**Arabidopsis thaliana HSCB – Iron-sulfur cluster co-chaperone protein HscB homolog**

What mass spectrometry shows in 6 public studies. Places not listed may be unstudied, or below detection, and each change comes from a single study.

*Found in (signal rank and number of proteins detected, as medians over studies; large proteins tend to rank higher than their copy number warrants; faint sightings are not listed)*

- cell suspension culture | rank 3000 of 4800 (1 study)
- seedling | rank 3400 of 6100 (1 study)
- whole plant | rank 4300 of 8300 (2 studies, 3500 to 5000)

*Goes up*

- carbon starvation vs control with carbon, in atg7 knockout, in Arabidopsis thaliana plants: 1.6× (n=4)

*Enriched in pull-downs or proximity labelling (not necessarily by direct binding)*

- mtIF3-HA pull-down vs wild-type control pull-down, in anti-HA pull-downs from mitochondria purified from Arabidopsis thaliana: 4.9× (n=2)
- MTF BirA mitochondrial pull-down vs wild-type control pull-down, in streptavidin pull-downs of mitochondria from Arabidopsis thaliana root cell cultures: 3.5× (n=3)
- mRACE pull-down of MTF-labelled mitochondria vs wild-type negative control, root cultures, in mRACE affinity purifications from Arabidopsis thaliana root cultures: 3.5× (n=3)